== Rattus norvegicus Mmp2 (72 kDa type IV collagenase) [P33436] ==

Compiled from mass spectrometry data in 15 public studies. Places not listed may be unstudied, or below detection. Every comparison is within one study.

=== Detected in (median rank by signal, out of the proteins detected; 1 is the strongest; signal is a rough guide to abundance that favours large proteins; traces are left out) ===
cerebrospinal fluid: rank 300 of 730 (2 studies, 250 to 360)
bone marrow mesenchymal stromal cells: rank 1300 of 7300 (1 study)
biotube graft: rank 870 of 1600 (1 study)
atrial cardiomyocytes: rank 3000 of 4400 (1 study)
heart: rank 4200 of 6500 (2 studies, 4000 to 4400)
primitive heart tube: rank 4800 of 7100 (1 study)

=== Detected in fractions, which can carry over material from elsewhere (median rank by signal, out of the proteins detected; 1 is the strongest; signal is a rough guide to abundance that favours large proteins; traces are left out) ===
neonatal ventricular myocytes, culture medium: rank 42 of 620 (1 study)
L6 myoblasts, membranes: rank 840 of 6200 (1 study)

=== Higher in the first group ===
hippocampus of 8.5-month-old male rats; NHE6 knockout vs wild type: 2x (n=7)
neonatal rat ventricular myocytes in culture; Tbx18 transduction vs GFP transduction: 2x (n=5)
primary cells from DMBA-induced mammary tumours of female Wistar rats, expanded in culture; 3D spheroid culture vs 2D monolayer culture: 3.8x (n=5)

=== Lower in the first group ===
angiotumoroids of primary rat breast tumor cells co-cultured with adipose-derived microvascular fragments in low-attachment culture vs spheroids of primary rat breast tumor cells grown in low-attachment culture; angiotumoroid (tumor cells plus microvascular fragments) vs tumor cell spheroid: 1.6x (n=4)
angiotumoroids of primary rat breast tumor cells co-cultured with adipose-derived microvascular fragments in low-attachment culture vs spheroids of rat adipose-derived microvascular fragments grown in low-attachment culture; angiotumoroid (tumor cells plus microvascular fragments) vs microvascular fragment spheroid: 1.8x (n=4)
membrane-enriched fraction of rat L6 myoblast cell line differentiated into myotubes; 3 days of differentiation vs undifferentiated myoblasts: 1.4x (n=3)
membrane-enriched fraction of rat L6 myoblast cell line differentiated into myotubes; 7-day myotubes vs undifferentiated myoblasts: 1.9x (n=3)

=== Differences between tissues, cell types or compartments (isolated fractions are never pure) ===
femoral bone tissue of rats; defect callus with scaffold vs contralateral bone, non-diabetic rats, 21 days: 1.8x lower (n=4)
femoral bone tissue of rats; defect callus with scaffold vs contralateral bone, diabetic rats, 21 days: 1.5x lower (n=4)